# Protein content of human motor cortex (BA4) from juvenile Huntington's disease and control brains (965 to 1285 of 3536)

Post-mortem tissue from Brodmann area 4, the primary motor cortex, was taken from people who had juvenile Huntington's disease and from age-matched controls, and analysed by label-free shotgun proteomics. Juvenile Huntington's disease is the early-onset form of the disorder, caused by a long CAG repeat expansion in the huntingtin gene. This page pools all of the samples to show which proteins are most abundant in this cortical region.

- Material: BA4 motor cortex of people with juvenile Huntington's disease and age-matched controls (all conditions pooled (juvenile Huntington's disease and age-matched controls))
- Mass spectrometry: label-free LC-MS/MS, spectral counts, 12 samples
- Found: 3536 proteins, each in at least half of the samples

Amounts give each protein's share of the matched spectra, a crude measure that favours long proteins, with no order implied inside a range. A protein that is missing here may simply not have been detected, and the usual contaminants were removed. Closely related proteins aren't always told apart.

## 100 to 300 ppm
- ABLIM2 (Actin-binding LIM protein 2) [Q6H8Q1]
- ACBD7 (Acyl-CoA-binding domain-containing protein 7) [Q8N6N7]
- ACOT9 (Acyl-coenzyme A thioesterase 9, mitochondrial) [Q9Y305]
- AGAP2 (Arf-GAP with GTPase, ANK repeat and PH domain-containing protein 2) [Q99490]
- AGAP3 (Arf-GAP with GTPase, ANK repeat and PH domain-containing protein 3) [Q96P47]
- AHSA1 (Activator of 90 kDa heat shock protein ATPase homolog 1) [O95433]
- AKAP5 (A-kinase anchor protein 5) [P24588]
- ALAD (Delta-aminolevulinic acid dehydratase) [P13716]
- AMER2 (APC membrane recruitment protein 2) [Q8N7J2]
- ANK1 (Ankyrin-1) [P16157]
- ANKFY1 (Rabankyrin-5) [Q9P2R3]
- ANP32A (Acidic leucine-rich nuclear phosphoprotein 32 family member A) [P39687]
- ANXA11 (Annexin A11) [P50995]
- AP1B1 (AP-1 complex subunit beta-1) [Q10567]
- APEH (Acylamino-acid-releasing enzyme) [P13798]
- APEX1 (DNA repair nuclease/redox regulator APEX1) [P27695]
- APOD (Apolipoprotein D) [P05090]
- APOO (MICOS complex subunit MIC26) [Q9BUR5]
- APPL1 (DCC-interacting protein 13-alpha) [Q9UKG1]
- ARFGEF3 (Brefeldin A-inhibited guanine nucleotide-exchange protein 3) [Q5TH69]
- ARL6IP5 (PRA1 family protein 3) [O75915]
- ARPC3 (Actin-related protein 2/3 complex subunit 3) [O15145]
- ARPC5L (Actin-related protein 2/3 complex subunit 5-like protein) [Q9BPX5]
- ASPA (Aspartoacylase) [P45381]
- ATAD1 (Outer mitochondrial transmembrane helix translocase) [Q8NBU5]
- ATCAY (Caytaxin) [Q86WG3]
- ATP1A3 (Sodium/potassium-transporting ATPase subunit alpha-3) [P13637]
- ATP2B2 (Plasma membrane calcium-transporting ATPase 2) [Q01814]
- ATP5ME (ATP synthase F(0) complex subunit e, mitochondrial) [P56385]
- ATP5MG (ATP synthase F(0) complex subunit g, mitochondrial) [O75964]
- ATXN10 (Ataxin-10) [Q9UBB4]
- AUH (Methylglutaconyl-CoA hydratase, mitochondrial) [Q13825]
- BCAP31 (B-cell receptor-associated protein 31) [P51572]
- BCL2L13 (Bcl-2-like protein 13) [Q9BXK5]
- BRAF (Serine/threonine-protein kinase B-raf) [P15056]
- C2CD2L (Phospholipid transfer protein C2CD2L) [O14523]
- CACNB4 (Voltage-dependent L-type calcium channel subunit beta-4) [O00305]
- CALU (Calumenin) [O43852]
- CAMK4 (Calcium/calmodulin-dependent protein kinase type IV) [Q16566]
- CAPG (Macrophage-capping protein) [P40121]
- CAPNS1 (Calpain small subunit 1) [A0A0C4DGQ5]
- CARMIL2 (Capping protein, Arp2/3 and myosin-I linker protein 2) [Q6F5E8]
- CCAR2 (Cell cycle and apoptosis regulator protein 2) [Q8N163]
- CD47 (Leukocyte surface antigen CD47) [Q08722]
- CD81 (CD81 antigen) [P60033]
- CEP170 (Centrosomal protein of 170 kDa) [Q5SW79]
- CHCHD3 (MICOS complex subunit) [C9JRZ6]
- CHCHD6 (MICOS complex subunit MIC25) [Q9BRQ6]
- CHMP4B (Charged multivesicular body protein 4b) [Q9H444]
- CKAP4 (Cytoskeleton-associated protein 4) [Q07065]
- CKM (Creatine kinase M-type) [P06732]
- CLASP2 (CLIP-associating protein 2) [O75122]
- CLSTN1 (Calsyntenin-1) [O94985]
- CMAS (N-acylneuraminate cytidylyltransferase) [Q8NFW8]
- COMT (Catechol O-methyltransferase) [P21964]
- COPS3 (COP9 signalosome complex subunit 3) [Q9UNS2]
- CORO1C (Coronin-1C) [Q9ULV4]
- COTL1 (Coactosin-like protein) [Q14019]
- COX6C (Cytochrome c oxidase subunit 6C) [P09669]
- CPT1A (Carnitine O-palmitoyltransferase 1, liver isoform) [P50416]
- CPT2 (Carnitine O-palmitoyltransferase 2, mitochondrial) [P23786]
- CRACDL (CRACD-like protein) [Q6NV74]
- CRTAC1 (Cartilage acidic protein 1) [A0A0C4DFP6]
- CRYL1 (Lambda-crystallin homolog) [Q9Y2S2]
- CST3 (Cystatin-C) [P01034]
- CTSB (Cathepsin B) [P07858]
- CYB5B (Cytochrome b5 type B) [O43169]
- DCTN4 (Dynactin subunit 4) [Q9UJW0]
- DCXR (L-xylulose reductase) [Q7Z4W1]
- DDX39B (Spliceosome RNA helicase DDX39B) [Q13838]
- DDX6 (Probable ATP-dependent RNA helicase DDX6) [P26196]
- DGKB (Diacylglycerol kinase beta) [Q9Y6T7]
- DIP2B (Disco-interacting protein 2 homolog B) [Q9P265]
- DIRAS2 (GTP-binding protein Di-Ras2) [Q96HU8]
- DNM2 (Dynamin-2) [P50570]
- DYNC1I2 (Cytoplasmic dynein 1 intermediate chain 2) [Q13409]
- DYNLRB1 (Dynein light chain roadblock-type 1) [Q9NP97]
- EIF2AK2 (Interferon-induced, double-stranded RNA-activated protein kinase) [P19525]
- EIF2S1 (Eukaryotic translation initiation factor 2 subunit 1) [P05198]
- EIF2S3 (Eukaryotic translation initiation factor 2 subunit 3) [P41091]
- EIF3L (Eukaryotic translation initiation factor 3 subunit L) [Q9Y262]
- EIF4B (Eukaryotic translation initiation factor 4B) [P23588]
- EIF4G2 (Eukaryotic translation initiation factor 4 gamma 2) [P78344]
- ELAVL2 (ELAV-like protein 2) [Q12926]
- ELOC (Elongin-C) [Q15369]
- EMD (Emerin) [P50402]
- ERO1A (ERO1-like protein alpha) [Q96HE7]
- ERP29 (Endoplasmic reticulum resident protein 29) [P30040]
- EXOC4 (Exocyst complex component 4) [Q96A65]
- FABP7 (Fatty acid-binding protein, brain) [O15540]
- FAM162A (Protein FAM162A) [Q96A26]
- FDXR (NADPH:adrenodoxin oxidoreductase, mitochondrial) [P22570]
- FMN2 (Formin-2) [Q9NZ56]
- FMNL2 (Formin-like protein 2) [Q96PY5]
- FSD1L (FSD1-like protein) [Q9BXM9]
- G3BP2 (Ras GTPase-activating protein-binding protein 2) [Q9UN86]
- GABARAPL2 (Gamma-aminobutyric acid receptor-associated protein-like 2) [P60520]
- GABBR1 (Gamma-aminobutyric acid type B receptor subunit 1) [Q9UBS5]
- GCLC (Glutamate--cysteine ligase catalytic subunit) [P48506]
- GLIPR2 (Golgi-associated plant pathogenesis-related protein 1) [Q9H4G4]
- GNA11 (Guanine nucleotide-binding protein subunit alpha-11) [P29992]
- GNA13 (Guanine nucleotide-binding protein subunit alpha-13) [Q14344]
- GNB5 (Guanine nucleotide-binding protein subunit beta-5) [O14775]
- GNG2 (Guanine nucleotide-binding protein G(I)/G(S)/G(O) subunit gamma-2) [P59768]
- GNG3 (Guanine nucleotide-binding protein G(I)/G(S)/G(O) subunit gamma-3) [P63215]
- GPD1 (Glycerol-3-phosphate dehydrogenase [NAD(+)], cytoplasmic) [P21695]
- GPI (Glucose-6-phosphate isomerase) [P06744]
- GRB2 (Growth factor receptor-bound protein 2) [P62993]
- GRIN1 (Glutamate receptor ionotropic, NMDA 1) [Q05586]
- GRM2 (Metabotropic glutamate receptor 2) [Q14416]
- GUCY1B1 (Guanylate cyclase soluble subunit beta-1) [Q02153]
- H1-0 (Histone H1.0) [P07305]
- H1-4 (Histone H1.4) [P10412]
- H2AZ1/H2AZ2 (Histone H2A.Z) [P0C0S5]
- HDGF (Hepatoma-derived growth factor) [P51858]
- HDGFL3 (Hepatoma-derived growth factor-related protein 3) [Q9Y3E1]
- HDHD2 (Haloacid dehalogenase-like hydrolase domain-containing protein 2) [Q9H0R4]
- HEBP1 (Heme-binding protein 1) [Q9NRV9]
- HGS (Hepatocyte growth factor-regulated tyrosine kinase substrate) [O14964]
- HINT2 (Adenosine 5'-monophosphoramidase HINT2) [Q9BX68]
- HNRNPUL2 (Heterogeneous nuclear ribonucleoprotein U-like protein 2) [Q1KMD3]
- HPCA (Neuron-specific calcium-binding protein hippocalcin) [P84074]
- HPCAL4 (Hippocalcin-like protein 4) [Q9UM19]
- HYCC2 (Hyccin 2) [Q8IXS8]
- IARS1 (Isoleucine--tRNA ligase, cytoplasmic) [P41252]
- IGHM (Immunoglobulin heavy constant mu) [P01871]
- IGSF21 (Immunoglobulin superfamily member 21) [Q96ID5]
- INPP4A (Inositol polyphosphate-4-phosphatase type I A) [Q96PE3]
- ITPKA (Inositol-trisphosphate 3-kinase A) [P23677]
- JPT1 (Jupiter microtubule associated homolog 1) [Q9UK76]
- KARS1 (Lysine--tRNA ligase) [Q15046]
- KCTD12 (BTB/POZ domain-containing protein KCTD12) [Q96CX2]
- KYAT3 (Kynurenine--oxoglutarate transaminase 3) [Q6YP21]
- LARS1 (Leucine--tRNA ligase, cytoplasmic) [Q9P2J5]
- LGALS3 (Galectin-3) [P17931]
- LGALSL (Galectin-related protein) [Q3ZCW2]
- LIN7A (Protein lin-7 homolog A) [O14910]
- LINGO1 (Leucine-rich repeat and immunoglobulin-like domain-containing nogo receptor-interacting protein 1) [Q96FE5]
- LNPK (Endoplasmic reticulum junction formation protein lunapark) [Q9C0E8]
- LRRC59 (Leucine-rich repeat-containing protein 59) [Q96AG4]
- LRRC8A (Volume-regulated anion channel subunit LRRC8A) [Q8IWT6]
- MAP7D1 (MAP7 domain-containing protein 1) [Q3KQU3]
- MAPRE1 (Microtubule-associated protein RP/EB family member 1) [Q15691]
- MARCKSL1 (MARCKS-related protein) [P49006]
- MARK1 (Serine/threonine-protein kinase MARK1) [Q9P0L2]
- MARS1 (Methionine--tRNA ligase, cytoplasmic) [P56192]
- MCCC2 (Methylcrotonoyl-CoA carboxylase beta chain, mitochondrial) [Q9HCC0]
- ME2 (NAD-dependent malic enzyme, mitochondrial) [P23368]
- MFF (Mitochondrial fission factor) [Q9GZY8]
- MFN2 (Mitofusin-2) [O95140]
- MGLL (Monoglyceride lipase) [Q99685]
- MMUT (Methylmalonyl-CoA mutase, mitochondrial) [P22033]
- MPP2 (MAGUK p55 scaffold protein 2) [A0A0A0MRU0]
- MTCL3 (Microtubule cross-linking factor 3) [Q5TF21]
- MTOR (Serine/threonine-protein kinase mTOR) [P42345]
- MTPN (Myotrophin) [P58546]
- MTX2 (Metaxin-2) [O75431]
- MYADM (Myeloid-associated differentiation marker) [Q96S97]
- MYO6 (Unconventional myosin-VI) [Q9UM54]
- NADK2 (NAD kinase 2, mitochondrial) [Q4G0N4]
- NAP1L1 (Nucleosome assembly protein 1-like 1) [P55209]
- NCKIPSD (NCK-interacting protein with SH3 domain) [Q9NZQ3]
- NCOA7 (Nuclear receptor coactivator 7) [Q8NI08]
- NDUFA11 (NADH dehydrogenase [ubiquinone] 1 alpha subcomplex subunit 11) [Q86Y39]
- NDUFA13 (NADH dehydrogenase [ubiquinone] 1 alpha subcomplex subunit 13) [Q9P0J0]
- NDUFA2 (NADH dehydrogenase [ubiquinone] 1 alpha subcomplex subunit 2) [O43678]
- NDUFA4 (Cytochrome c oxidase subunit NDUFA4) [O00483]
- NDUFA5 (NADH dehydrogenase [ubiquinone] 1 alpha subcomplex subunit 5) [Q16718]
- NDUFA6 (NADH dehydrogenase [ubiquinone] 1 alpha subcomplex subunit 6) [P56556]
- NDUFA8 (NADH dehydrogenase [ubiquinone] 1 alpha subcomplex subunit 8) [P51970]
- NDUFAB1 (Acyl carrier protein, mitochondrial) [O14561]
- NDUFB5 (NADH dehydrogenase [ubiquinone] 1 beta subcomplex subunit 5, mitochondrial) [O43674]
- NDUFB6 (NADH dehydrogenase [ubiquinone] 1 beta subcomplex subunit 6) [O95139]
- NDUFB8 (NADH dehydrogenase [ubiquinone] 1 beta subcomplex subunit 8, mitochondrial) [O95169]
- NDUFS4 (NADH dehydrogenase [ubiquinone] iron-sulfur protein 4, mitochondrial) [O43181]
- NDUFS5 (NADH dehydrogenase [ubiquinone] iron-sulfur protein 5) [O43920]
- NDUFS6 (NADH dehydrogenase [ubiquinone] iron-sulfur protein 6, mitochondrial) [O75380]
- NFS1 (Cysteine desulfurase) [Q9Y697]
- NGEF (Ephexin-1) [Q8N5V2]
- NIPSNAP3A (Protein NipSnap homolog 3A) [Q9UFN0]
- NMT1 (Glycylpeptide N-tetradecanoyltransferase 1) [P30419]
- NONO (Non-POU domain-containing octamer-binding protein) [Q15233]
- NQO2 (Ribosyldihydronicotinamide dehydrogenase [quinone]) [P16083]
- NRXN1 (Neurexin-1) [Q9ULB1]
- NT5DC3 (5'-nucleotidase domain-containing protein 3) [Q86UY8]
- NTRK2 (BDNF/NT-3 growth factors receptor) [Q16620]
- NUCB1 (Nucleobindin-1) [Q02818]
- OGA (Protein O-GlcNAcase) [O60502]
- OLFM1 (Noelin) [Q99784]
- OPALIN (Opalin) [Q96PE5]
- OPTN (Optineurin) [Q96CV9]
- ORM1 (Alpha-1-acid glycoprotein 1) [P02763]
- OSBPL8 (Oxysterol-binding protein-related protein 8) [Q9BZF1]
- PARP1 (Poly [ADP-ribose] polymerase 1) [P09874]
- PBXIP1 (Pre-B-cell leukemia transcription factor-interacting protein 1) [Q96AQ6]
- PDCD6 (Programmed cell death protein 6) [O75340]
- PDPK1 (3-phosphoinositide-dependent protein kinase 1) [O15530]
- PEX5L (PEX5-related protein) [Q8IYB4]
- PFN2 (Profilin-2) [P35080]
- PHYHIP (Phytanoyl-CoA hydroxylase-interacting protein) [Q92561]
- PIP4K2C (Phosphatidylinositol 5-phosphate 4-kinase type-2 gamma) [Q8TBX8]
- PLCD1 (1-phosphatidylinositol 4,5-bisphosphate phosphodiesterase delta-1) [P51178]
- PLCL1 (Inactive phospholipase C-like protein 1) [Q15111]
- PMVK (Phosphomevalonate kinase) [Q15126]
- PNP (Purine nucleoside phosphorylase) [P00491]
- PPME1 (Protein phosphatase methylesterase 1) [Q9Y570]
- PPP1R21 (Protein phosphatase 1 regulatory subunit 21) [Q6ZMI0]
- PRELP (Prolargin) [P51888]
- PRKACA (cAMP-dependent protein kinase catalytic subunit alpha) [P17612]
- PRKCSH (Glucosidase 2 subunit beta) [K7ELL7]
- PRKRA (Interferon-inducible double-stranded RNA-dependent protein kinase activator A) [O75569]
- PRMT5 (Protein arginine N-methyltransferase 5) [O14744]
- PRPSAP2 (Phosphoribosyl pyrophosphate synthase-associated protein 2) [O60256]
- PRRT3 (Proline-rich transmembrane protein 3) [Q5FWE3]
- PRXL2A (Peroxiredoxin-like 2A) [Q9BRX8]
- PSMA2 (Proteasome subunit alpha type-2) [P25787]
- PSMB1 (Proteasome subunit beta type-1) [P20618]
- PSMB2 (Proteasome subunit beta type-2) [P49721]
- PSMB5 (Proteasome subunit beta type-5) [P28074]
- PSMC5 (26S proteasome regulatory subunit 8) [P62195]
- PSMC6 (26S proteasome regulatory subunit 10B) [P62333]
- PSMD6 (26S proteasome non-ATPase regulatory subunit 6) [Q15008]
- PSMD7 (26S proteasome non-ATPase regulatory subunit 7) [P51665]
- PSME1 (Proteasome activator complex subunit 1) [Q06323]
- PTGES3 (Prostaglandin E synthase 3) [Q15185]
- PTGR1 (Prostaglandin reductase 1) [Q14914]
- PTK2B (Protein-tyrosine kinase 2-beta) [Q14289]
- PTPRS (Receptor-type tyrosine-protein phosphatase S) [G8JL96]
- PVALB (Parvalbumin alpha) [P20472]
- RAB1B (Ras-related protein Rab-1B) [Q9H0U4]
- RAB35 (Ras-related protein Rab-35) [Q15286]
- RAB3GAP1 (Rab3 GTPase-activating protein catalytic subunit) [Q15042]
- RABL6 (Rab-like protein 6) [Q3YEC7]
- RACK1 (Small ribosomal subunit protein RACK1) [P63244]
- RAP1GAP2 (Rap1 GTPase-activating protein 2) [Q684P5]
- RAPGEF2 (Rap guanine nucleotide exchange factor 2) [Q9Y4G8]
- RCN2 (Reticulocalbin-2) [Q14257]
- RDX (Radixin) [P35241]
- REEP5 (Receptor expression-enhancing protein 5) [Q00765]
- RELCH (RAB11-binding protein RELCH) [Q9P260]
- RGS7 (Regulator of G-protein signaling 7) [P49802]
- RHOG (Rho-related GTP-binding protein RhoG) [P84095]
- RHOT1 (Mitochondrial Rho GTPase 1) [Q8IXI2]
- RIDA (2-iminobutanoate/2-iminopropanoate deaminase) [P52758]
- RNPEP (Aminopeptidase B) [Q9H4A4]
- RPH3A (Rabphilin-3A) [Q9Y2J0]
- RPL10 (Large ribosomal subunit protein uL16) [P27635]
- RPL10A (Large ribosomal subunit protein uL1) [P62906]
- RPL13 (Large ribosomal subunit protein eL13) [P26373]
- RPL15 (Large ribosomal subunit protein eL15) [P61313]
- RPL17 (Large ribosomal subunit protein uL22) [P18621]
- RPL18A (Large ribosomal subunit protein eL20) [Q02543]
- RPL27 (Large ribosomal subunit protein eL27) [P61353]
- RPL8 (Large ribosomal subunit protein uL2) [P62917]
- RPL9 (Large ribosomal subunit protein uL6) [P32969]
- RPS19 (Small ribosomal subunit protein eS19) [P39019]
- RPS3A (Small ribosomal subunit protein eS1) [P61247]
- RPS8 (Small ribosomal subunit protein eS8) [P62241]
- RPSA (Small ribosomal subunit protein uS2) [P08865]
- SACM1L (Phosphatidylinositol-3-phosphatase SAC1) [Q9NTJ5]
- SCFD1 (Sec1 family domain-containing protein 1) [Q8WVM8]
- SCG2 (Secretogranin-2) [P13521]
- SEPTIN6 (Septin-6) [Q14141]
- SERPINB6 (Serpin B6) [P35237]
- SGTA (Small glutamine-rich tetratricopeptide repeat-containing protein alpha) [O43765]
- SH3BGRL (Adapter SH3BGRL) [O75368]
- SH3BGRL2 (SH3 domain-binding glutamic acid-rich-like protein 2) [Q9UJC5]
- SLC1A4 (Neutral amino acid transporter A) [P43007]
- SLC2A3 (Solute carrier family 2, facilitated glucose transporter member 3) [P11169]
- SLC44A1 (Choline transporter-like protein 1) [Q8WWI5]
- SLK (STE20-like serine/threonine-protein kinase) [Q9H2G2]
- SNCB (Beta-synuclein) [Q16143]
- SNPH (Syntaphilin) [O15079]
- SNX1 (Sorting nexin-1) [Q13596]
- SNX2 (Sorting nexin-2) [O60749]
- SNX3 (Sorting nexin-3) [O60493]
- SORBS2 (Sorbin and SH3 domain-containing protein 2) [O94875]
- SPARCL1 (SPARC-like protein 1) [Q14515]
- SPART (Spartin) [Q8N0X7]
- SPTB (Spectrin beta chain, erythrocytic) [P11277]
- SPTBN4 (Spectrin beta chain, non-erythrocytic 4) [Q9H254]
- SSB (Lupus La protein) [P05455]
- STK32C (Serine/threonine-protein kinase 32C) [Q86UX6]
- STOML2 (Stomatin-like protein 2, mitochondrial) [Q9UJZ1]
- STX7 (Syntaxin-7) [O15400]
- SYNCRIP (Heterogeneous nuclear ribonucleoprotein Q) [O60506]
- TAGLN (Transgelin) [Q01995]
- TAGLN2 (Transgelin-2) [P37802]
- TBC1D10B (TBC1 domain family member 10B) [Q4KMP7]
- TECR (Very-long-chain enoyl-CoA reductase) [Q9NZ01]
- TFG (Protein TFG) [Q92734]
- TIMM44 (Mitochondrial import inner membrane translocase subunit TIM44) [O43615]
- TINAGL1 (Tubulointerstitial nephritis antigen-like) [Q9GZM7]
- TJP1 (Tight junction protein 1) [Q07157]
- TJP2 (Tight junction protein 2) [Q9UDY2]
- TKFC (Triokinase/FMN cyclase) [Q3LXA3]
- TMEM30A (Cell cycle control protein 50A) [Q9NV96]
- TNPO1 (Transportin-1) [Q92973]
- TNPO2 (Transportin-2) [O14787]
- TOLLIP (Toll-interacting protein) [Q9H0E2]
- TOM1 (Target of Myb1 membrane trafficking protein) [O60784]
- TPRG1L (Tumor protein p63-regulated gene 1-like protein) [Q5T0D9]
- TRIM3 (Tripartite motif-containing protein 3) [O75382]
- TTR (Transthyretin) [P02766]
- TXN (Thioredoxin) [P10599]
- UBA6 (Ubiquitin-like modifier-activating enzyme 6) [A0AVT1]
- UBE2M (NEDD8-conjugating enzyme Ubc12) [P61081]
- UBQLN2 (Ubiquilin-2) [Q9UHD9]
- UFM1 (Ubiquitin-fold modifier 1) [P61960]
- UQCRH (Cytochrome b-c1 complex subunit 6, mitochondrial) [P07919]
- VAC14 (Protein VAC14 homolog) [Q08AM6]
- VPS13A (Intermembrane lipid transfer protein VPS13A) [Q96RL7]
- VPS13C (Intermembrane lipid transfer protein VPS13C) [Q709C8]
- VPS45 (Vacuolar protein sorting-associated protein 45) [Q9NRW7]
- VPS51 (Vacuolar protein sorting-associated protein 51 homolog) [Q9UID3]
- WASL (Actin nucleation-promoting factor WASL) [O00401]
- WDR37 (WD repeat-containing protein 37) [Q9Y2I8]
- WDR44 (WD repeat-containing protein 44) [Q5JSH3]
- WDR7 (WD repeat-containing protein 7) [Q9Y4E6]
- XPO7 (Exportin-7) [Q9UIA9]
- YKT6 (Synaptobrevin homolog YKT6) [O15498]